At1g07645 (DSI-1VOC) in Arabidopsis thaliana [AT1G07645]

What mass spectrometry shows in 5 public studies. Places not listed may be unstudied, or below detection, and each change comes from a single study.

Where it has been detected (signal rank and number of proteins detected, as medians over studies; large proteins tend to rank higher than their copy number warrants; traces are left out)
seed	#59 of 1000 (1 study)
dry seed	#230 of 2800 (1 study)

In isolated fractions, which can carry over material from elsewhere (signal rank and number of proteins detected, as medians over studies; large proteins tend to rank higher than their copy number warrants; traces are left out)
hypocotyl, cytosol	#480 of 2900 (1 study)

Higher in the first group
Arabidopsis thaliana plants; nitrogen starvation vs control with nitrogen, in atg5 knockout: 2.4x (n=4)
Arabidopsis thaliana plants; nitrogen starvation vs control with nitrogen, in atg7 knockout: 3.6x (n=4)

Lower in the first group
whole seedlings of Arabidopsis thaliana Col-0 grown 3 days in the dark; 24 h white light vs 0 h (etiolated): 1.7x (n=3)
whole seedlings of Arabidopsis thaliana Col-0 grown 3 days in the dark; 48 h white light vs 0 h (etiolated): 3x (n=3)
whole seedlings of Arabidopsis thaliana Col-0 grown 3 days in the dark; 72 h white light vs 0 h (etiolated): 4x (n=3)
whole seedlings of Arabidopsis thaliana Col-0 grown 3 days in the dark; 96 h white light vs 0 h (etiolated): 4.6x (n=3)